Lipid changes in whole eye of Fads2 knockout versus wild-type mice (negative-mode lipidomics)

Whole eyes were taken from young adult male C57BL/6J mice lacking Fads2 and from wild-type mice, and analysed by reversed-phase LC-MS/MS in negative ion mode. Fads2 encodes delta-6 desaturase, the enzyme that starts the conversion of linoleic and alpha-linolenic acid into long-chain polyunsaturated fatty acids such as arachidonic acid (20:4) and DHA (22:6). Double-bond positions were not determined, so a given chain notation may cover non-canonical isomers.

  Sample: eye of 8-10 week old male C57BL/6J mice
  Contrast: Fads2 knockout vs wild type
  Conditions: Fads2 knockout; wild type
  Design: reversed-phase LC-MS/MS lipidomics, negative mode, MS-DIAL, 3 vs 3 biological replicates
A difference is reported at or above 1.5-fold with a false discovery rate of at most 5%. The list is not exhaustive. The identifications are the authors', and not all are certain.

Of 327 compounds compared, 33 were higher and 29 lower in “Fads2 knockout” than in “wild type”.

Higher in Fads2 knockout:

| molecule | fold |
| --- | --- |
| PE O-16:1/18:2 | 4.4x |
| PE O-16:1/20:5 | 3.7x |
| PE 18:1_18:2 | 3.2x |
| PE 16:1_18:2 | 3.1x |
| PI 18:0_22:5 | 2.9x |
| PE 18:2_18:2 | 2.8x |
| LPE 18:2 | 2.8x |
| PI 16:0_20:5 | 2.7x |
| PE 18:1_20:5 | 2.5x |
| PE 16:0_20:5 | 2.4x |
| PS 18:0_20:5 | 2.4x |
| FA 20:5 | 2.3x |
| PC 18:2_18:2 | 2.2x |
| PE O-18:1_20:5 | 2.2x |
| PS 18:1_18:2 | 2.1x |
| PI 18:1_18:1 | 2.1x |
| CL 18:2_18:2_18:2_18:2 | 2.1x |
| PE 16:0_18:2 | 2.1x |
| PC 18:1_18:2 | 2x |
| PC 16:0_18:2 | 1.9x |
| PC 14:0_34:5 | 1.9x |
| PE O-18:2/18:2 | 1.9x |
| OxPC 16:0_18:2+1O | 1.9x |
| PE 18:0_22:5 | 1.9x |
| PE O-18:2/22:5 | 1.8x |
| PE 18:0_20:2 | 1.8x |
| PC 18:0_20:2 | 1.7x |
| PC 16:1_22:6 | 1.7x |
| LPI 16:0 | 1.6x |
| PE 18:2_22:6 | 1.6x |
| PE O-18:1/22:5 | 1.6x |
| PC 16:0_20:5 | 1.5x |
| PI 18:0_20:3 | 1.5x |

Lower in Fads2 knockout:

| molecule | fold |
| --- | --- |
| PE 20:3_22:6 | 7.2x |
| PC 16:0_20:4 | 6.2x |
| PC O-16:1/20:4 | 6x |
| PS 18:0_20:3 | 5.9x |
| PE O-18:1/20:4 | 4.8x |
| PC 16:0_20:3 | 4.2x |
| PC 18:0_20:4 | 4.1x |
| PE O-16:1/22:4 | 3.9x |
| PE 16:0_20:4 | 3.7x |
| PE 22:4_22:6 | 3.6x |
| PS 18:0_20:4 | 3.6x |
| PE O-16:1/20:4 | 3.3x |
| PC 18:0_20:3 | 3.1x |
| PC 20:3_22:6 | 3.1x |
| PE O-17:1/20:4 | 3x |
| PE O-18:1_22:4 | 3x |
| PI 16:0_20:4 | 3x |
| PS 18:0_22:4 | 2.9x |
| LPE 20:4 | 2.8x |
| PE 18:0_20:3 | 2.8x |
| PE 18:0_22:4 | 2.7x |
| PC 18:0_22:4 | 2.6x |
| PE 18:0_20:4 | 2.6x |
| PS 18:1_20:1 | 2.5x |
| PG 16:0_20:4 | 2.4x |
| FA 22:4 | 2.4x |
| PS 16:0_20:4 | 2x |
| PE 18:1_20:4 | 1.9x |
| PI 18:0_20:4 | 1.7x |

Most species carrying 20:4, 20:3 or 22:4 chains drop across PC, PE, PS and PI, while linoleate (18:2) species accumulate. This accumulation fits a block at the first desaturation step. The rising 20:5- and 22:5-containing species may be unusual isomers made by alternative routes, as chain positions were not assigned.